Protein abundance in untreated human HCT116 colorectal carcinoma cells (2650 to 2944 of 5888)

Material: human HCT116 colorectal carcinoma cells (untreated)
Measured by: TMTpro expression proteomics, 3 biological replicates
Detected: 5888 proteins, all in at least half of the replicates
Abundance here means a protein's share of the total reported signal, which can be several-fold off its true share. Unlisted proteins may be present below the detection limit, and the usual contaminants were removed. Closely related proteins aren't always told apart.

| Gene name | Accession | Abundance (ppm) |
| --- | --- | --- |
| XRCC1 | P18887 | 45 |
| NUP35 | Q8NFH5 | 45 |
| EPS15 | P42566 | 45 |
| SDE2 | Q6IQ49 | 45 |
| RCOR1 | Q9UKL0 | 45 |
| FADD | Q13158 | 45 |
| MRPL58 | Q14197 | 45 |
| BAG5 | Q9UL15 | 45 |
| GORASP2 | Q9H8Y8 | 44 |
| SCYL2 | Q6P3W7 | 44 |
| MTMR2 | Q13614 | 44 |
| KIF20A | O95235 | 44 |
| HSD17B8 | Q92506 | 44 |
| ERLIN1 | O75477 | 44 |
| CBFB | Q13951 | 44 |
| TBCD | Q9BTW9 | 44 |
| LEMD3 | Q9Y2U8 | 44 |
| TOX4 | O94842 | 44 |
| HABP4 | Q5JVS0 | 44 |
| LSM14B | Q9BX40 | 44 |
| ARPIN | Q7Z6K5 | 44 |
| CDK9 | P50750 | 44 |
| HSDL2 | Q6YN16 | 44 |
| ARID1A | O14497 | 44 |
| GPATCH4 | Q5T3I0 | 44 |
| NCAPH | Q15003 | 44 |
| CNOT9 | Q92600 | 44 |
| DCTN3 | O75935 | 44 |
| NIPSNAP3A | Q9UFN0 | 44 |
| TSPYL1 | Q9H0U9 | 44 |
| ZCCHC9 | Q8N567 | 44 |
| UBE2R2 | Q712K3 | 44 |
| RRP36 | Q96EU6 | 44 |
| YRDC | Q86U90 | 44 |
| BRK1 | Q8WUW1 | 44 |
| PPP2R1B | P30154 | 43 |
| EPN2 | O95208 | 43 |
| PPP2CB | P62714 | 43 |
| LYRM7 | Q5U5X0 | 43 |
| SIL1 | Q9H173 | 43 |
| CENPV | Q7Z7K6 | 43 |
| GNAS | Q5JWF2 | 43 |
| SEC16A | O15027 | 43 |
| HDDC3 | Q8N4P3 | 43 |
| SURF2 | Q15527 | 43 |
| GINS3 | Q9BRX5 | 43 |
| ADO | Q96SZ5 | 43 |
| HTATIP2 | Q9BUP3 | 43 |
| PDLIM2 | Q96JY6 | 43 |
| EHD2 | Q9NZN4 | 43 |
| NAGA | P17050 | 43 |
| DDX54 | Q8TDD1 | 43 |
| TCF25 | Q9BQ70 | 43 |
| GNL2 | Q13823 | 43 |
| RBP7 | Q96R05 | 43 |
| ARIH2 | O95376 | 43 |
| DMD | P11532 | 43 |
| RBM27 | Q9P2N5 | 43 |
| DGUOK | Q16854 | 43 |
| HDHD2 | Q9H0R4 | 43 |
| CPPED1 | Q9BRF8 | 43 |
| SERPINB8 | P50452 | 43 |
| DPM1 | O60762 | 43 |
| MRPL49 | Q13405 | 43 |
| PCCB | P05166 | 43 |
| MIPEP | Q99797 | 43 |
| DDX56 | Q9NY93 | 43 |
| TAOK1 | Q7L7X3 | 42 |
| SLC7A6OS | Q96CW6 | 42 |
| CETN2 | P41208 | 42 |
| VPS37B | Q9H9H4 | 42 |
| CCDC47 | Q96A33 | 42 |
| WDR75 | Q8IWA0 | 42 |
| SUZ12 | Q15022 | 42 |
| RPRD1A | Q96P16 | 42 |
| C11orf68 | Q9H3H3 | 42 |
| STEEP1 | Q9H5V9 | 42 |
| MID1 | O15344 | 42 |
| COMMD8 | Q9NX08 | 42 |
| WDR55 | Q9H6Y2 | 42 |
| OPA1 | O60313 | 42 |
| KDM2A | Q9Y2K7 | 42 |
| FHIT | P49789 | 42 |
| PANK2 | Q9BZ23 | 42 |
| ACSL3 | O95573 | 42 |
| PUM3 | Q15397 | 42 |
| CDK6 | Q00534 | 42 |
| ZC3H18 | Q86VM9 | 42 |
| ZNF384 | Q8TF68 | 42 |
| RANGRF | Q9HD47 | 42 |
| KNSTRN | Q9Y448 | 42 |
| TRUB2 | O95900 | 42 |
| COX6B1 | P14854 | 42 |
| FAM76B | Q5HYJ3 | 42 |
| HEATR1 | Q9H583 | 42 |
| MAP1B | P46821 | 42 |
| ERBIN | Q96RT1 | 42 |
| WDR47 | O94967 | 42 |
| CCDC32 | Q9BV29 | 41 |
| COMMD4 | Q9H0A8 | 41 |
| CDYL | Q9Y232 | 41 |
| GAK | O14976 | 41 |
| MRPS23 | Q9Y3D9 | 41 |
| RSBN1L | Q6PCB5 | 41 |
| ENSA | O43768 | 41 |
| ATP5ME | P56385 | 41 |
| DOCK7 | Q96N67 | 41 |
| RABIF | P47224 | 41 |
| CHD1 | O14646 | 41 |
| AVL9 | Q8NBF6 | 41 |
| MAGED2 | Q9UNF1 | 41 |
| ANAPC4 | Q9UJX5 | 41 |
| CPVL | Q9H3G5 | 41 |
| ZNG1A | Q9BRT8 | 41 |
| METTL1 | Q9UBP6 | 41 |
| LEO1 | Q8WVC0 | 41 |
| RBM19 | Q9Y4C8 | 41 |
| FAM169A | Q9Y6X4 | 41 |
| ZNF106 | Q9H2Y7 | 41 |
| ARF3 | P61204 | 41 |
| SLMAP | Q14BN4 | 41 |
| PPP1CC | P36873 | 41 |
| RPTOR | Q8N122 | 41 |
| AVEN | Q9NQS1 | 41 |
| COIL | P38432 | 41 |
| NOL8 | Q76FK4 | 41 |
| ITGA6 | P23229 | 41 |
| SPAG5 | Q96R06 | 41 |
| RPP25L | Q8N5L8 | 40 |
| PGGT1B | P53609 | 40 |
| GIT2 | Q14161 | 40 |
| SEC14L2 | O76054 | 40 |
| FRYL | O94915 | 40 |
| ATP6V1H | Q9UI12 | 40 |
| POLD2 | P49005 | 40 |
| CHCHD2 | Q9Y6H1 | 40 |
| ARHGEF7 | Q14155 | 40 |
| DBT | P11182 | 40 |
| FKBP9 | O95302 | 40 |
| SPECC1L | Q69YQ0 | 40 |
| TSC22D2 | O75157 | 40 |
| NELFA | Q9H3P2 | 40 |
| RPP14 | O95059 | 40 |
| SLC7A5 | Q01650 | 40 |
| PDXDC1 | Q6P996 | 40 |
| PKN2 | Q16513 | 40 |
| DCP1A | Q9NPI6 | 40 |
| CDC16 | Q13042 | 40 |
| FIS1 | Q9Y3D6 | 40 |
| CASK | O14936 | 40 |
| BCAS2 | O75934 | 40 |
| NME3 | Q13232 | 40 |
| SPTA1 | P02549 | 40 |
| MRPS6 | P82932 | 40 |
| GUSB | P08236 | 40 |
| TIMM8B | Q9Y5J9 | 40 |
| ZYG11B | Q9C0D3 | 40 |
| CNOT4 | O95628 | 40 |
| MBP | P02686 | 40 |
| WASL | O00401 | 40 |
| PTRHD1 | Q6GMV3 | 40 |
| KIF3C | O14782 | 40 |
| EIF4EBP2 | Q13542 | 40 |
| EPB41L3 | Q9Y2J2 | 40 |
| ECD | O95905 | 40 |
| GSTK1 | Q9Y2Q3 | 40 |
| GGA3 | Q9NZ52 | 40 |
| COPG2 | Q9UBF2 | 39 |
| PRC1 | O43663 | 39 |
| MRPS18B | Q9Y676 | 39 |
| PTAR1 | Q7Z6K3 | 39 |
| MRGBP | Q9NV56 | 39 |
| STRN4 | Q9NRL3 | 39 |
| RNF113A | O15541 | 39 |
| MARK3 | P27448 | 39 |
| EHMT2 | Q96KQ7 | 39 |
| VAPB | O95292 | 39 |
| SLC25A6 | P12236 | 39 |
| COX5B | P10606 | 39 |
| MRPS18A | Q9NVS2 | 39 |
| KIF3B | O15066 | 39 |
| NDUFA2 | O43678 | 39 |
| OTUD4 | Q01804 | 39 |
| TBC1D22A | Q8WUA7 | 39 |
| NSUN5 | Q96P11 | 39 |
| BRD2 | P25440 | 39 |
| LARP4B | Q92615 | 39 |
| PDCD2L | Q9BRP1 | 39 |
| SEC24D | O94855 | 39 |
| MTPAP | Q9NVV4 | 39 |
| TBCE | Q15813 | 39 |
| PHLDB2 | Q86SQ0 | 39 |
| AIDA | Q96BJ3 | 39 |
| CDC20 | Q12834 | 39 |
| CREB1 | P16220 | 39 |
| HDHD5 | Q9BXW7 | 39 |
| CPD | O75976 | 39 |
| COQ9 | O75208 | 39 |
| RECQL5 | O94762 | 39 |
| KIAA1671 | Q9BY89 | 39 |
| TTF2 | Q9UNY4 | 38 |
| DDX55 | Q8NHQ9 | 38 |
| OXSR1 | O95747 | 38 |
| LAMTOR1 | Q6IAA8 | 38 |
| CTPS2 | Q9NRF8 | 38 |
| POLD1 | P28340 | 38 |
| MAEA | Q7L5Y9 | 38 |
| SPINT1 | O43278 | 38 |
| MRPL24 | Q96A35 | 38 |
| BYSL | Q13895 | 38 |
| CKAP2 | Q8WWK9 | 38 |
| RRAGA | Q7L523 | 38 |
| GBF1 | Q92538 | 38 |
| MRPS26 | Q9BYN8 | 38 |
| MYH16 | Q9H6N6 | 38 |
| RPAIN | Q86UA6 | 38 |
| CCDC59 | Q9P031 | 38 |
| FAM114A2 | Q9NRY5 | 38 |
| MYO5A | Q9Y4I1 | 38 |
| GLB1 | P16278 | 38 |
| EGFL7 | Q9UHF1 | 38 |
| HSP90AA4P | Q58FG1 | 38 |
| SH3PXD2B | A1X283 | 38 |
| STXBP4 | Q6ZWJ1 | 38 |
| ISCA2 | Q86U28 | 38 |
| NUSAP1 | Q9BXS6 | 38 |
| MED1 | Q15648 | 38 |
| SUMO3 | P55854 | 38 |
| UBE2T | Q9NPD8 | 38 |
| PACSIN3 | Q9UKS6 | 38 |
| DDB2 | Q92466 | 38 |
| YTHDC1 | Q96MU7 | 37 |
| ITSN1 | Q15811 | 37 |
| OS9 | Q13438 | 37 |
| EFL1 | Q7Z2Z2 | 37 |
| ESPN | B1AK53 | 37 |
| INPP1 | P49441 | 37 |
| SUN1 | O94901 | 37 |
| PIP4K2C | Q8TBX8 | 37 |
| MAP7D1 | Q3KQU3 | 37 |
| FAM186B | Q8IYM0 | 37 |
| TOM1L1 | O75674 | 37 |
| ECE1 | P42892 | 37 |
| POGLUT3 | Q7Z4H8 | 37 |
| STUB1 | Q9UNE7 | 37 |
| GIPC1 | O14908 | 37 |
| OSBPL3 | Q9H4L5 | 37 |
| ECI2 | O75521 | 37 |
| CTNNBL1 | Q8WYA6 | 37 |
| HTRA2 | O43464 | 36 |
| CAMSAP2 | Q08AD1 | 36 |
| RNF214 | Q8ND24 | 36 |
| MAPKAPK3 | Q16644 | 36 |
| MDK | P21741 | 36 |
| TADA3 | O75528 | 36 |
| POLR1D | P0DPB6 | 36 |
| SRPK2 | P78362 | 36 |
| CLPB | Q9H078 | 36 |
| COMMD3 | Q9UBI1 | 36 |
| MYO18A | Q92614 | 36 |
| RBM17 | Q96I25 | 36 |
| SCAF1 | Q9H7N4 | 36 |
| MALT1 | Q9UDY8 | 36 |
| BCL2L13 | Q9BXK5 | 36 |
| C8orf33 | Q9H7E9 | 36 |
| ATL3 | Q6DD88 | 36 |
| MRPL44 | Q9H9J2 | 36 |
| ENY2 | Q9NPA8 | 36 |
| GAN | Q9H2C0 | 36 |
| PTGR2 | Q8N8N7 | 36 |
| POLR3G | O15318 | 36 |
| GNAI1 | P63096 | 36 |
| CEP43 | O95684 | 36 |
| LYPLAL1 | Q5VWZ2 | 36 |
| MAP4K3 | Q8IVH8 | 36 |
| STAMBP | O95630 | 36 |
| DDR1 | Q08345 | 36 |
| RHOC | P08134 | 36 |
| CINP | Q9BW66 | 36 |
| WNK1 | Q9H4A3 | 36 |
| PPAN | Q9NQ55 | 36 |
| COMMD6 | Q7Z4G1 | 36 |
| HELLS | Q9NRZ9 | 36 |
| EXOSC3 | Q9NQT5 | 35 |
| TOE1 | Q96GM8 | 35 |
| ANKFY1 | Q9P2R3 | 35 |
| ARL1 | P40616 | 35 |
| LMAN1 | P49257 | 35 |
| MRPL48 | Q96GC5 | 35 |
| ADNP | Q9H2P0 | 35 |
| JMJD4 | Q9H9V9 | 35 |
| TANK | Q92844 | 35 |
| GSDMD | P57764 | 35 |
| SPINT2 | O43291 | 35 |
| LCMT1 | Q9UIC8 | 35 |